Mesocricetus auratus Camsap2 Calmodulin-regulated spectrin-associated protein 2 isoform X2

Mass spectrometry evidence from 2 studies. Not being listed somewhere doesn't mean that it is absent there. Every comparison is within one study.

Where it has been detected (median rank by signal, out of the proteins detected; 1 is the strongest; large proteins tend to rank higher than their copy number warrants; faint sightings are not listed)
• BHK-21 cells [no. 2800 of 7000 (1 study)]
• inferior colliculus [no. 3500 of 5000 (1 study)]

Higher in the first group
• 4 °C cold exposure vs 37 °C, in hamster BHK-21 fibroblast cells: 1.4-fold (n=4)